nnr – Bifunctional NAD(P)H-hydrate repair enzyme Nnr, Escherichia coli [P31806]

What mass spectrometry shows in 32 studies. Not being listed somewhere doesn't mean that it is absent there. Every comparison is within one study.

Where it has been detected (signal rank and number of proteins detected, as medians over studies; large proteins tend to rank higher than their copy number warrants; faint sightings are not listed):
- cultured cells  no. 1000 of 2100 (22 studies, middle half 900 to 1300)
- cultured cells (Escherichia coli with Escherichia phage hildybeyeler)  no. 1200 of 2400 (1 study)
- biofilm  no. 1300 of 2100 (2 studies, 990 to 1700)
- cultured cells (Escherichia coli with Escherichia virus T7)  no. 1600 of 2700 (1 study)

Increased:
- human serum vs RPMI medium, 2 h, in Escherichia coli clinical strain MS14384 cells: 1.6× (n=6)
- human serum vs RPMI medium, 2 h, in Escherichia coli clinical strain MS14387 cells: 1.6× (n=6)
- aerobic vs anaerobic growth, wild type, in Escherichia coli K-12 MG1655 cells grown in MOPS glucose minimal medium: 3× (n=3)
- early stationary phase vs exponential phase, in OOPS interphase (protein-RNA adducts) from UV-cross-linked Escherichia coli K-12 DH5α cells grown in M9LB medium: 1.5× (n=3)
- 5x rnpA49 amplification vs rnpA49 parent, both at 30 C, in Escherichia coli K-12 MG1655 cultures: 1.7× (n=2)
- argR deletion vs wild type, both in glucose plus casamino acids, in Escherichia coli BW25113 cells grown in M9 minimal medium: 1.5× (n=3)
- Resc4 expression vs natural metC expression, in soluble fraction of E. coli delta metC cells grown in minimal medium to stationary phase: 2.2× (n=3)

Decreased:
- hfq deletion vs wild type, in Escherichia coli K-12 MG1655 cells grown in Gutnick minimal medium and nitrogen-starved for 24 h: 2.3× (n=3)
- 5x rnpA49 amplification vs rnpA49 parent, both at 40 C, in Escherichia coli K-12 MG1655 cultures: 1.7× (n=2)
- corramycin (0.125x MIC) vs DMSO, in Escherichia coli ATCC 25922 cells grown in LB to early stationary phase: 1.7× (n=4)
- evolved K4Me1 vs K4e parental strain, during mevalonate production, in engineered formatotrophic Escherichia coli K4 strains carrying the mevalonate pathway plasmid: 2.8× (n=4)
- evolved K4Me2 vs K4e parental strain, during mevalonate production, in engineered formatotrophic Escherichia coli K4 strains carrying the mevalonate pathway plasmid: 2.9× (n=4)
- glucose plus casamino acids vs glucose only, wild type, in Escherichia coli BW25113 cells grown in M9 minimal medium: 1.9× (n=3)

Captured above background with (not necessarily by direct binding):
- PL4 probe enrichment vs DMSO, in probe-labelled proteins enriched from live Escherichia coli K12 ΔpdxJ cells: 2.1× (n=3)
- PL5 probe enrichment vs DMSO, in probe-labelled proteins enriched from live Escherichia coli K12 ΔpdxJ cells: 2.6× (n=3)
- PL8 probe enrichment vs DMSO, in probe-labelled proteins enriched from live Escherichia coli K12 ΔpdxJ cells: 2.8× (n=3)
- DXPS-ABP 1 adduct pull-down vs biotin control, in pull-downs from Escherichia coli MG1655 lysate with immobilized DXPS-ABP 1 adducts: 47× (n=3, technical repeats)